**Sus scrofa NDUFB5 – NADH dehydrogenase [ubiquinone] 1 beta subcomplex subunit 5, mitochondrial**

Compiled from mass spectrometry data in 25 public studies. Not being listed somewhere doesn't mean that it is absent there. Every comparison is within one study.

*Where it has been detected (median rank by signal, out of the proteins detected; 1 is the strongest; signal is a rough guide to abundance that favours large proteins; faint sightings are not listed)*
heart | no. 260 of 2400 (1 study)
longissimus dorsi muscle | no. 430 of 5100 (1 study)
skeletal muscle | no. 500 of 3000 (1 study)
heart left ventricle | no. 470 of 2400 (2 studies, 460 to 490)
oocytes | no. 410 of 1700 (1 study)
sperm | no. 430 of 1500 (2 studies, 360 to 500)
heart | no. 430 of 1400 (1 study)
liver | no. 1000 of 5600 (1 study)
sperm | no. 560 of 1700 (1 study)
anterior pituitary cells | no. 1200 of 6400 (1 study)
granulosa cells | no. 930 of 3700 (2 studies, 570 to 1300)
caudate nucleus | no. 1200 of 5100 (1 study)
pancreatic ductal organoids | no. 1900 of 8300 (1 study)
proximal colon | no. 1300 of 3500 (1 study)
cerebral cortex | no. 1500 of 4600 (1 study)
vocal fold | no. 890 of 1600 (1 study)
kidney | no. 1300 of 3300 (1 study)
pancreas | no. 1900 of 6500 (2 studies, 1700 to 2100)
distal colon | no. 1500 of 3200 (1 study)
duodenum | no. 1600 of 3500 (1 study)
lung | no. 2300 of 6100 (1 study)
pituitary gland | no. 2500 of 6400 (1 study)
endometrium | no. 3300 of 5100 (1 study)

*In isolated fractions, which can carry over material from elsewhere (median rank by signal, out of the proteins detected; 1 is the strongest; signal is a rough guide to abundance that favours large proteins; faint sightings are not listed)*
gastric parietal cells, stimulation-associated vesicles | no. 620 of 2400 (1 study)
gastric parietal cells, tubulovesicles | no. 650 of 2400 (1 study)